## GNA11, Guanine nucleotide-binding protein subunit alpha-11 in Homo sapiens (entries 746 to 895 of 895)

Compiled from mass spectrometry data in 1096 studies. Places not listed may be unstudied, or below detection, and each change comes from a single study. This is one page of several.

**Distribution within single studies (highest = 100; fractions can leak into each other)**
• fractions of HEK293T cells: SEC61b-positive ER membrane vesicles 100, microsomes 88, whole 51

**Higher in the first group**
• PeS-9 (4 µM, 48 h) vs DMSO vehicle, in human 22Rv1 prostate cancer cells: 1.7x (n=3)
• 3D culture vs 2D adherent culture, control shGFP cells, in human A673 Ewing sarcoma cells: 1.3x (n=3)
• osteogenic induction for 14 days vs growth medium (day 0), mock control cells, in human ASC/TERT1 adipose-derived mesenchymal stem cells carrying an empty vector: 1.6x (n=3)
• differentiated cells vs stem cells, in differentiated epithelial cells of human colon organoids grown in vitro vs stem cells of human colon organoids grown in vitro: 2.2x (n=3)
• cortical organoids (IDMA medium) vs undifferentiated iPSCs, in 10-week cortical organoids differentiated from human induced pluripotent stem cells vs human induced pluripotent stem cells (UCLiOO017-A-1 line): 12x (n=3)
• cortical organoids (BrainPhys medium) vs undifferentiated iPSCs, in 10-week cortical organoids differentiated from human induced pluripotent stem cells vs human induced pluripotent stem cells (UCLiOO017-A-1 line): 8.5x (n=3)
• 14 days of differentiation (PBS) vs undifferentiated, in human neural stem cells differentiated in culture for 14 days vs human neural stem cells in culture: 2.8x (n=3)
• 120 days of differentiation vs undifferentiated stem cells, in human neocortex-derived neuroepithelial stem cell cultures: 2.2x (n=2)
• MRPS31 knockout vs wild type, in human HEK293 cells: 2.1x (n=4)
• MG132 vs DMSO in complete medium, in human HEK293T cells: 1.9x (n=4)
• MG132 vs DMSO in cysteine-free medium, in human HEK293T cells: 2.4x (n=4)
• LYSET knockout vs wild type, in lysosomes purified from human HEK293T cells: 2.5x (n=3)
• induced hepatocytes vs iPSCs, both control, in induced hepatocytes differentiated from human iPSCs in culture vs human induced pluripotent stem cells: 1.6x (n=5)
• Ngn2-induced neurons (18 days) vs hiPSCs, in human hiPSC-derived Ngn2-induced neurons vs human hiPSCs: 7.2x (n=2)
• day 1 vs day 0 of neuronal differentiation, in H9 human embryonic stem cells differentiating into induced neurons by NGN2 induction: 1.4x (n=2)
• day 2 vs day 0 of neuronal differentiation, in H9 human embryonic stem cells differentiating into induced neurons by NGN2 induction: 1.4x (n=2)
• day 4 vs day 0 of neuronal differentiation, in H9 human embryonic stem cells differentiating into induced neurons by NGN2 induction: 1.5x (n=2)
• day 6 vs day 0 of neuronal differentiation, in H9 human embryonic stem cells differentiating into induced neurons by NGN2 induction: 1.6x (n=2); this study has 3 more such comparisons
• 9 days of differentiation vs undifferentiated iPSCs, in human iPSC-derived NGN2-induced glial-free excitatory neurons (igNeurons) differentiated from iPSCs: 2.1x (n=3)
• day 15 vs day 9 of differentiation, in human iPSC-derived NGN2-induced glial-free excitatory neurons (igNeurons) differentiated from iPSCs: 1.7x (n=3)
• day 40 neurons vs undifferentiated iPSCs, in human iPSC-derived NGN2-induced glial-free excitatory neurons (igNeurons) differentiated from iPSCs: 8.1x (n=3)
• day 7 of neuronal induction vs undifferentiated iPSCs, in human iPSC-derived cells carrying doxycycline-inducible NGN2, cultured feeder-free: 2.7x (n=3)
• day 14 of neuronal induction vs undifferentiated iPSCs, in human iPSC-derived cells carrying doxycycline-inducible NGN2, cultured feeder-free: 3.5x (n=3)
• day 60 vs day 5 of maturation, wild type, in human iPSC-derived cardiomyocytes: 4.2x (n=3)
• day 60 vs day 5 of maturation, cTnC D65A mutant, in human iPSC-derived cardiomyocytes: 5x (n=3)
• iPSC-derived endothelial cells (day 21) vs undifferentiated iPSCs, in human iPSC-derived endothelial cells vs human induced pluripotent stem cells: 4.2x (n=3)
• day 17 of differentiation vs day 0, in human induced pluripotent stem cells differentiated into keratinocytes in culture: 2.6x (n=5)
• day 3 of neuronal differentiation vs undifferentiated iPSCs, in human KOLF2.1J iPSCs differentiated into neurons in culture: 1.5x (n=5)
• day 7 of neuronal differentiation vs undifferentiated iPSCs, in human KOLF2.1J iPSCs differentiated into neurons in culture: 2.4x (n=5)
• day 10 of neuronal differentiation vs undifferentiated iPSCs, in human KOLF2.1J iPSCs differentiated into neurons in culture: 2.5x (n=5)
• day 14 of neuronal differentiation vs undifferentiated iPSCs, in human KOLF2.1J iPSCs differentiated into neurons in culture: 3.5x (n=5); this study has 2 more such comparisons
• day 7 of differentiation vs day 0 iPSCs, in human Ff-I01 iPSCs differentiated into hepatocyte-like cells in 2D culture: 2.1x (n=3)
• day 9 of differentiation vs day 0 iPSCs, in human Ff-I01 iPSCs differentiated into hepatocyte-like cells in 2D culture: 2.2x (n=3)
• day 11 of differentiation vs day 0 iPSCs, in human Ff-I01 iPSCs differentiated into hepatocyte-like cells in 2D culture: 2.5x (n=3)
• day 13 of differentiation vs day 0 iPSCs, in human Ff-I01 iPSCs differentiated into hepatocyte-like cells in 2D culture: 4x (n=3); this study has 2 more such comparisons
• basal-out suspension culture vs Matrigel culture, both in differentiation medium for 6 days, in human jejunal enteroids derived from adult stem cells: 2.8x (n=4)
• apical-out suspension culture vs Matrigel culture, both in differentiation medium for 6 days, in human jejunal enteroids derived from adult stem cells: 4.3x (n=4)
• chronic BRAF-inhibitor resistant vs parental, both DMSO-treated, in human K029A melanoma cells: 1.3x (n=3)
• chromophobe renal cell carcinoma tumour vs adjacent healthy kidney tissue, in adjacent non-tumour kidney tissue from patients with chromophobe renal cell carcinoma: 2.3x (n=10)
• alcohol-related cirrhosis vs healthy liver, in RIPA-soluble protein fraction of human liver tissue: 1.9x (n=11)
• day 15 of differentiation vs day 0, wild type, in human LUHMES cells differentiated towards neurons in culture: 2.5x (n=3)
• ruxolitinib vs untreated, both in hypoxia (1% O2), in mitochondria isolated from human MCF-7 cells: 1.5x
• long-term estrogen-deprived (LTED) vs parental, both serum-starved and unstimulated, in human MCF7 breast cancer cells: 1.9x (n=3)
• long-term estrogen-deprived (LTED) cells in their own estrogen-free medium vs parental cells in normal medium, in human MCF7 breast cancer cells: 1.6x (n=3)
• palbociclib (7 days) vs DMSO, in serum-containing medium, in human MDA-MB-231 breast cancer cells: 1.3x (n=2)
• MDA-MB-231 triple-negative breast cancer cells vs non-tumorigenic MCF-10A cells, in human MDA-MB-231 breast cancer cells vs human MCF-10A breast epithelial cells: 2x (n=9)
• EZH2 inhibitor vs DMSO, in human OCI-Ly18 diffuse large B cell lymphoma cells: 1.7x (n=4)
• DOT1L inhibitor plus EZH2 inhibitor vs DMSO, in human OCI-Ly18 diffuse large B cell lymphoma cells: 1.7x (n=4)
• DOT1L inhibitor plus EZH2 inhibitor vs DMSO, in human OCI-Ly8 diffuse large B cell lymphoma cells: 1.6x (n=4)
• pancreatic ductal adenocarcinoma vs normal, in formalin-fixed paraffin-embedded pancreas tissue from people: 1.6x (n=9)
• day 8 vs day 0 of neuronal induction, 2D culture, in human ReNcell neural stem cells differentiated into neurons: 1.5x (n=2)
• day 18 vs day 0 of neuronal induction, 2D culture, in human ReNcell neural stem cells differentiated into neurons: 1.5x (n=2)
• day 8 vs day 0 of neuronal induction, 3D culture, in human ReNcell neural stem cells differentiated into neurons: 1.7x (n=2)
• day 18 vs day 0 of neuronal induction, 3D culture, in human ReNcell neural stem cells differentiated into neurons: 1.7x (n=2)
• CTCF degradation by IAA (48 h) vs untreated, in human SEM B-cell acute lymphoblastic leukemia cells carrying an auxin-inducible degron on CTCF: 1.5x (n=3)
• 10 µM TBBPA vs DMSO (8 days), in in vitro differentiated human SGBS adipocytes: 1.7x (n=4)
• retinoic acid in 10% FBS for 6 days vs undifferentiated, in human SH-SY5Y neuroblastoma cells: 1.9x (n=3)
• retinoic acid in 3% FBS for 6 days vs undifferentiated, in human SH-SY5Y neuroblastoma cells: 1.9x (n=3)
• abrocitinib 4 weeks vs before treatment, lesional skin, in skin tape strips from adults with moderate-to-severe atopic dermatitis, abrocitinib arm: 1.9x (n=11)
• primary ciliary dyskinesia vs cystic fibrosis before therapy, in sputum of adults and adolescents: 1.8x (n=29)
• day 60 vs day 40, in intact dorsal forebrain-enriched telencephalic organoids grown from human H9 embryonic stem cells: 1.4x (n=3)
• day 90 vs day 60, in intact dorsal forebrain-enriched telencephalic organoids grown from human H9 embryonic stem cells: 1.4x (n=3)
• Sertoli cell only syndrome vs obstructive azoospermia with normal spermatogenesis, in formalin-fixed paraffin-embedded testis biopsies from men with azoospermia: 4.6x (n=9)
• stage T2-T3 grade 3 vs stage Ta grade 1 tumours, in urothelial bladder cancer tissue from patients: 6.8x (n=6)

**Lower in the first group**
• term vs second trimester gestation, in extracellular vesicles isolated from human amniotic fluid: 2.1x (n=6)
• ulcerative colitis affected area vs control, in ascending colon biopsies from pediatric patients: 2.7x (n=30)
• SARS-CoV-2 infection vs mock, in primary human brain astrocytes cultured from healthy cortical tissue: 1.5x (n=3)
• HIV-1 and SARS-CoV-2 co-infection vs mock, in primary human brain astrocytes cultured from healthy cortical tissue: 1.4x (n=3)
• EBV infection (2 days) vs uninfected, in primary B cells isolated from human peripheral blood and cultured: 1.5x (n=3)
• triple-negative breast tumor vs matched adjacent non-tumor tissue, in surgically resected breast tissue from patients with triple-negative breast cancer: 2.1x (n=9)
• colon tumour vs non-tumour mucosa, in extracellular vesicles isolated from the interstitium of human colon tissue: 2.6x (n=10)
• primary colorectal cancer tumour vs normal colon tissue, in formalin-fixed paraffin-embedded tissue from colorectal cancer patients: 1.8x (n=16)
• primary colorectal carcinoma vs normal adjacent mucosa, in colon tissue of patients with metastatic colorectal cancer: 2.7x (n=4)
• colorectal cancer tumor vs adjacent normal tissue, in colon tissue from colorectal cancer patients: 1.7x (n=45)
• colorectal adenocarcinoma vs matched benign colonic mucosa, in colorectal adenocarcinoma tissue of colorectal cancer patients vs colonic mucosa of colorectal cancer patients: 1.9x (n=15)
• 90 days of differentiation vs undifferentiated stem cells, in human neocortex-derived neuroepithelial stem cell cultures: 2.2x (n=3)
• invasive carcinoma vs FOXJ1-negative epithelium, in laser-microdissected epithelial cells from human fallopian tube lesions and high-grade serous carcinoma: 2x (n=6)
• USP18 knockout vs wild type, both treated with IFN, in human HAP1 cells: 2.3x (n=3)
• MARCHF6 knockout vs non-targeting control, in human HEK293T cells: 1.4x (n=3)
• HNF4A DNA-binding domain deletion vs wild type, at day 16, in immature hepatocytes (day 16 of differentiation) derived from human embryonic stem cells: 1.5x (n=4)
• HCMV infection (72 h) vs mock, in ZAP knockout cells, in human HFF-1 foreskin fibroblasts: 1.7x (n=4)
• MERS-CoV infection (24 h) vs mock, in human Huh7 hepatoma cells: 1.3x (n=3)
• iPSC 201B7 vs parental dermal fibroblasts, in human induced pluripotent stem cells 201B7 vs human dermal fibroblasts HDF1388 in culture: 9.2x (n=3)
• aneurysm tissue without thrombus vs control aorta, in infrarenal abdominal aorta tissue from human adults: 2x (n=5)
• ATP6V1E1 knockdown vs non-targeting control, in lysosomes isolated by Lyso-IP from human K562 CRISPRi cells (total lysosomal extract): 1.3x (n=3)
• LNCaP prostate cancer cells vs benign RWPE-1 cells, both in MEM, in human LNCaP prostate cancer cells vs human RWPE-1 benign prostate epithelial cells: 5.5x (n=3)
• compound T (48 h) vs DMSO, in human LNCaP cells: 2.1x (n=3)
• lung tumor vs normal tumor-adjacent tissue, in lung tissue of non-small cell lung cancer patients: 2.4x (n=25)
• FGF2 (24 h) vs control, in human MCF-7 breast cancer cells: 1.5x (n=3)
• CASP3 shRNA vs scrambled shRNA, 3 days after transduction, in human MDA-MB-231 breast cancer cells: 1.3x (n=2)
• IGF1 supplementation vs none, day 5 of differentiation, in primary human myotubes differentiated in culture from skeletal muscle myoblasts in serum-free medium: 1.6x (n=4)
• IGF1 supplementation vs none, day 9 of differentiation, in primary human myotubes differentiated in culture from skeletal muscle myoblasts in serum-free medium: 1.6x (n=4)
• PC3 prostate cancer cells vs benign RWPE-1 cells, both in MEM, in human PC3 prostate cancer cells vs human RWPE-1 benign prostate epithelial cells: 1.6x (n=3)
• oxaliplatin vs untreated, both with OGT knockdown, in human SW620 colorectal cancer cells: quantified only in siOGT (n=3)
• recipients 4 weeks after transplantation vs donors before transplantation, in urine of people in living kidney transplantation: 1.8x (n=23)
• recipients 1 year after transplantation vs donors before transplantation, in urine of people in living kidney transplantation: 2.5x (n=4)

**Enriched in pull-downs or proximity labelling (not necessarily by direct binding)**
• extracellular vesicles vs conditioned medium, in extracellular vesicles from primary human adipose-derived stem/stromal cells cultured in serum-free medium vs conditioned medium of primary human adipose-derived stem/stromal cells cultured in serum-free medium: quantified only in ASC vesicles (n=3)
• extracellular vesicles vs conditioned medium, in extracellular vesicles from primary human dermal fibroblasts cultured in serum-free medium vs conditioned medium of primary human dermal fibroblasts cultured in serum-free medium: quantified only in DF vesicles (n=3)
• RPAP3 BioID vs EGFP BioID, with FBS, in streptavidin pull-downs of BioID-labelled proteins from human Flp-In T-REx 293 cells: 2.1x (n=3)
• IQGAP3 promoter region 1 DNA pull-down vs control pull-down, in biotinylated DNA pull-downs from nuclear extracts of human glioblastoma stem cells: 11x (n=2)
• IQGAP3 promoter region 2 DNA pull-down vs control pull-down, in biotinylated DNA pull-downs from nuclear extracts of human glioblastoma stem cells: 12x (n=2)
• APEX2-CFTR WT pull-down vs non-transfected cells, in streptavidin pull-downs of biotinylated proteins from human HEK293 cells: 3.1x (n=3)
• MAGOH-Δ37 pull-down vs anti-FLAG control, in anti-FLAG pull-downs from human HEK-293 cells: 2.2x (n=3)
• YnPal probe vs palmitic acid control, in NeutrAvidin pull-downs of clicked lipid-probe-labelled proteins from human HEK293T cells: 5.6x (n=2)
• with hydroxylamine vs without hydroxylamine, in acyl-biotin exchange pull-downs from human HEK293T cells: 29x (n=2)
• PLD3-FLAG pull-down vs untagged PLD3 control, in anti-FLAG pull-downs from human HEK293T cells co-expressing PLD3 and FICD: quantified only in PLD3-FLAG bait (n=3)
• PRICKLE3 miniTurboID vs miniTurboID alone, in streptavidin pull-downs of biotinylated proteins from human HEK293 T-REx cells expressing miniTurboID-V5: 3.3x (n=5)
• surface-biotinylated capture vs control capture, hypoxia, in streptavidin pull-downs from patient-derived glioblastoma culture U3017MG: quantified only in Surface hypoxia (n=3)
• endocytosed biotinylated capture vs control capture, hypoxia, in streptavidin pull-downs from patient-derived glioblastoma culture U3017MG: quantified only in Endocytosed hypoxia (n=3)
• mouse anti-ITM2B pull-down vs mouse IgG control, in anti-ITM2B immunoprecipitates from post-mortem human retina: 13x (n=3, technical repeats)

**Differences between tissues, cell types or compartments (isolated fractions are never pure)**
• embryonal carcinoma cells vs foreskin fibroblasts, in Homo sapiens: 4x lower (n=3)
• adipocyte-fraction EVs vs stromal vascular fraction EVs, in Homo sapiens extracellular vesicles: 1.9x higher (n=11)
• immune-enriched vs tumor-enriched cellular neighborhood, in archival FFPE triple-negative breast cancer tissue, laser-microdissected cellular neighborhoods: 2.2x lower (n=4)
• cancer-associated fibroblasts vs cancer cell lines, in Homo sapiens: 2.1x higher (n=3)
• P1 subpopulation vs unfractionated bulk sEVs, in Homo sapiens cardiac progenitor cells extracellular vesicles: 3.1x higher (n=4)
• P1 vs P2 subpopulation, in small extracellular vesicles from human cardiac progenitor cell cultures, SEC-separated: 2.9x higher (n=4)
• membrane/organelle fraction vs cytosol, resting cells, in Homo sapiens CD4+ T cells: 1.8x higher (n=3)
• isolated cerebral vessels vs bulk cortical tissue, in cortical brain tissue of healthy adult humans: 7.2x higher (n=4)
• nucleus vs cytoplasm in mock-infected cells, in Homo sapiens cultured cells: 5x higher (n=4)
• exomeres vs extracellular vesicle pellet, 2D culture, in conditioned medium of human DiFi colorectal cancer cells: quantified only in EV pellet 2D (n=3)
• supermeres vs extracellular vesicle pellet, 2D culture, in conditioned medium of human DiFi colorectal cancer cells: quantified only in EV pellet 2D (n=3)
• non-vesicular fraction vs small EVs, in conditioned medium of human DiFi colorectal cancer cells grown in a 3D hollow-fiber bioreactor: quantified only in Small EVs (n=4)
• epithelium overlying fibroblastic foci vs IPF alveoli, in laser-capture microdissected formalin-fixed lung tissue from humans: 1.8x lower (n=11)
• fibroblasts vs embryonic stem cells, in Homo sapiens: 2.6x higher (n=3)
• fibroblastic foci vs IPF alveoli, in laser-capture microdissected formalin-fixed lung tissue from humans: 2.4x higher (n=12)
• fibroblasts vs iPSCs, in Homo sapiens: 2.4x higher (n=3)
• foreskin fibroblasts vs H9 embryonic stem cells, in Homo sapiens: 2.1x higher (n=3)
• foreskin fibroblasts vs HS980 embryonic stem cells, in Homo sapiens: 1.6x higher (n=3)
• nuclear vs cytoplasmic fraction, mock-infected, in Homo sapiens foreskin fibroblasts: 4.2x higher (n=3)
• plasma membrane vs crude membrane in HBMEC/ciB cells, in Homo sapiens HBMEC/ciB cells: 1.9x higher (n=3)
• plasma membrane vs crude membrane in hCMEC/D3 cells, in Homo sapiens hCMEC/D3 cells: 2x higher (n=3)
• nuclear fraction vs cytoplasmic fraction, in Homo sapiens HEK293F cells: 2.1x higher (n=4)
• microsomes vs cell lysate, in human HEK293T cells expressing cleavable epitope-tagged SEC61b: 1.7x higher (n=3)
• hepatic stellate cells vs hepatocytes, in Homo sapiens: 3.7x higher (n=3)
• HepG2 cells vs PH5CH hepatocytes, in Homo sapiens: 1.7x lower (n=3)
• HUVECs vs iPSCs, in Homo sapiens: 5.2x higher (n=3)
• neurites vs somata, wild-type ZNF804A, in Homo sapiens iPSC-derived cortical neurons: 2x higher (n=5)
• KURAMOCHI vs OVSAHO cells, in Homo sapiens: 2x higher (n=6)
• KURAMOCHI vs NIHOVCAR3 cells, in Homo sapiens: 1.7x higher (n=6)
• liver sinusoidal endothelial cells vs hepatocytes, in Homo sapiens: 2.3x higher (n=3)
• MoVes vs small EVs, in extracellular vesicles from human MDA-MB-231 breast cancer cells: 1.7x higher (n=3)
• nucleus vs cytosol, in human neural stem cells: 1.7x higher (n=4)
• stroma vs tumor epithelium, in Homo sapiens: 2.1x higher (n=15)
• RKO cells vs iPSCs, in Homo sapiens: 1.7x higher (n=3)
• small extracellular vesicles vs cell lysate, in human SW480 colorectal cancer cells: quantified only in SW480 sEV (n=3)
• large extracellular vesicles vs cell lysate, in human SW480 colorectal cancer cells: quantified only in SW480 lEV (n=3)
• small membrane-bound remnants vs cell lysate, in human SW480 colorectal cancer cells: quantified only in SW480 sMB-R (n=3)
• extracellular vesicles vs whole cell lysate, in Homo sapiens trophectoderm stem cells: 16x higher (n=6)
• purified myelin vs white matter homogenate, in Homo sapiens white matter: 2.5x higher (n=2)